**Rptn Repetin in Mus musculus [P97347]**

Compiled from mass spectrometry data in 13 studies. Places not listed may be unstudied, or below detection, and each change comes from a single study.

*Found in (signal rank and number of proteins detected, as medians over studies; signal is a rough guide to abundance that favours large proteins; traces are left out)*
- saliva [no. 150 of 2700 (1 study)]
- paw skin [no. 560 of 6900 (2 studies, 470 to 660)]
- oral lavage [no. 110 of 200 (1 study)]
- forepaw [no. 730 of 1800 (1 study)]
- stomach [no. 1800 of 7700 (3 studies, 1600 to 3900)]
- colon (Mus musculus with Citrobacter rodentium) [no. 1800 of 4700 (1 study)]
- back skin [no. 1700 of 3600 (1 study)]
- gastric epithelial cells [no. 2700 of 4400 (1 study)]

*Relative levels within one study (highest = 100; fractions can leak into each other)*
- paw skin 100

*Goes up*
- 4 weeks vs 1 week of age — brain of C57BL/6J mice — 1.7x (n=9)
- RDEB vs wild type, 3-4 weeks old — forepaws of mice — 42x (n=3)
- RDEB vs wild type, 10 weeks old — forepaws of mice — 3.9x (n=3)
- 14-week-old vs 4-week-old females — paw skin (dermis and epidermis) of C57BL/6J mice — 3.3x (n=4)
- imiquimod with vehicle gel vs vehicle gel only — back skin of adult mice — 17x (n=6)
- 4 weeks vs 1 week of age — spleen of C57BL/6J mice — 1.8x (n=10)
- corneal abrasion (18 h) vs basal, in Pax6+/- mutant mice — tears of adult female mice — 2.8x (n=5)

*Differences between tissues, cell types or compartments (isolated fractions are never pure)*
- cTECs vs mTECs — Mus musculus — 4.4x lower (n=3)